## Abca7 – ATP-binding cassette sub-family A member 7 in Mus musculus

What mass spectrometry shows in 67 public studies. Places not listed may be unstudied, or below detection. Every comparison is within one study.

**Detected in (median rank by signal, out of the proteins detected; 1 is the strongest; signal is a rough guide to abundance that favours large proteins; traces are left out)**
* IMG microglial cells: no. 1800 of 8100 (1 study)
* fetal liver HSPCs: no. 2100 of 3800 (1 study)
* MIN6 cells: no. 3400 of 8300 (1 study)
* striatum: no. 3500 of 8800 (1 study)
* bone marrow-derived macrophages: no. 3200 of 7200 (2 studies, 2900 to 3600)
* liver endothelial cells: no. 2500 of 4100 (1 study)
* prefrontal cortex: no. 3200 of 6200 (1 study)
* T-cell blasts: no. 2700 of 4100 (1 study)
* subcutaneous adipose tissue: no. 3900 of 8700 (1 study)
* glomeruli: no. 4100 of 9700 (1 study)
* brown adipose tissue: no. 3800 of 7900 (1 study)
* cerebellum: no. 3700 of 6900 (3 studies, 2600 to 3800)
* bone marrow neutrophils: no. 2900 of 4200 (1 study)
* brain endothelial cells: no. 3900 of 7200 (1 study)
* cortical GFP-negative cells: no. 3100 of 4700 (1 study)
* kidney glomerulus: no. 4300 of 8800 (1 study)
* mast cells: no. 3700 of 6600 (1 study)
* brain: no. 3900 of 7300 (8 studies, middle half 3500 to 4200)
* lung: no. 4500 of 9100 (3 studies, 3500 to 6100)
* skeletal muscle: no. 3200 of 4700 (2 studies, 480 to 6000)
* liver sinusoidal endothelial cells: no. 3800 of 6500 (1 study)
* hippocampus: no. 3900 of 6800 (5 studies, 1200 to 4500)
* visceral adipose tissue: no. 4500 of 8700 (1 study)
* retina: no. 4000 of 6700 (2 studies, 3200 to 4800)
* thalamus: no. 4600 of 8800 (1 study)
* cortex: no. 4200 of 6700 (1 study)
* hepatoma cells: no. 4800 of 8600 (1 study)
* dorsal root ganglion: no. 5000 of 8800 (2 studies, 4700 to 5300)
* bone marrow inflammatory monocytes: no. 4400 of 6700 (1 study)
* cerebral cortex: no. 4600 of 7200 (3 studies, 4000 to 5100)
* podocytes: no. 4700 of 7400 (1 study)
* thoracic aorta: no. 5000 of 7900 (1 study)
* Th2 cells: no. 4900 of 7100 (1 study)
* gonadal white adipocytes: no. 5200 of 7600 (1 study)

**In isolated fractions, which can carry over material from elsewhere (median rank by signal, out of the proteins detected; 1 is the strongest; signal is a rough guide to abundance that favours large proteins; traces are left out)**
* M1 myeloid leukemia cells, cell surface: no. 220 of 800 (1 study)
* brain, membranes: no. 1100 of 4300 (2 studies, 840 to 1300)
* hippocampus, synaptosomes: no. 1200 of 5000 (1 study)
* bone marrow, membranes: no. 2500 of 8500 (1 study)

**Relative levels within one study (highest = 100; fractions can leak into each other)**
* brain 100, liver 35, kidney 33
* dorsal spinal cord 100, dorsal root ganglion 62, sciatic nerve 42, paw skin 33

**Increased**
* 4 weeks vs 1 week of age — brain of C57BL/6J mice — 2.6-fold (n=9)
* germline Ucp1 knockout vs wild type — brown adipose tissue of adult mice — 1.3-fold (n=8)
* cold (5 °C) vs thermoneutral (30 °C), 3 weeks — subcutaneous white adipose tissue of male C57BL/6J mice — 1.8-fold (n=5)

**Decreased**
* Myc knockout vs control — splenic follicular B cells from mice, sorted and activated in culture with anti-IgM and IL-4 for 24 h — 1.9-fold (n=3)
* activated vs naive — primary B cells from mouse lymph nodes — quantified only in Naive (n=3)
* LPS and IL-4 (24 h) vs naive — CD19+ B cells sorted from lymph nodes of adult C57BL/6 mice — quantified only in naive (n=3)
* CD3/CD28 activation for 48 h vs non-stimulated, empty vector — primary CD4+ T cells from mice transduced with an empty vector — 2.6-fold (n=4)
* CD3/CD28 stimulation for 48 h vs not stimulated, Foxk1 knockout — CD8+ T cells from wild-type mice — 2.8-fold (n=4)
* medium from Atg7 knockout adipocytes vs medium from wild type adipocytes, both on high-fat diet — medium conditioned for 24 h by gonadal white adipose tissue adipocytes from high-fat-diet-fed mice — 2.1-fold (n=4)
* wild-type Citrobacter rodentium infection vs uninfected — intestinal epithelial cells isolated from the colon of mice — 1.3-fold (n=2)
* Pkp2 conditional knockout vs control — right ventricle of mice — 1.4-fold (n=5)

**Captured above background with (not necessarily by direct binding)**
* TH-Cre;Rosa26-TurboID biotinylated-protein pull-down vs wild-type without TurboID — streptavidin pull-downs from brainstem of adult mice — quantified only in TurboID mice (n=3)

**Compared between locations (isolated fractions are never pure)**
* dorsal spinal cord vs dorsal root ganglia — Mus musculus — 1.6-fold higher (n=6)
* kidney vs brain — Mus musculus — 3.1-fold lower (n=2)
* liver vs brain — Mus musculus — 2.9-fold lower (n=2)
* TIS vs parental cell lysate — Mus musculus T-cell blasts — 6.8-fold higher (n=3)
* exosomes vs parental cell lysate — Mus musculus T-cell blasts — 2.1-fold higher (n=3)
* TIS vs parental cell lysate — Mus musculus T-cell blasts — 11-fold higher (n=3)

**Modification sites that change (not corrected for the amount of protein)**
* S2124 phosphorylation (Q91V24): 32 °C vs 37 °C, both in 350 mOsm/l medium — quiescent primary lung fibroblasts from mice, grown to confluence in culture — 2.2-fold higher (n=2)
* S2125 phosphorylation (Q91V24): pilocarpine-induced status epilepticus vs mock treatment, both 4 h after, diazepam given to both — hippocampus of adult male C57BL/6N mice — 1.6-fold higher (n=4)
* S2125 phosphorylation (Q91V24): 32 °C vs 37 °C, both in 350 mOsm/l medium — quiescent primary lung fibroblasts from mice, grown to confluence in culture — 2-fold higher (n=2)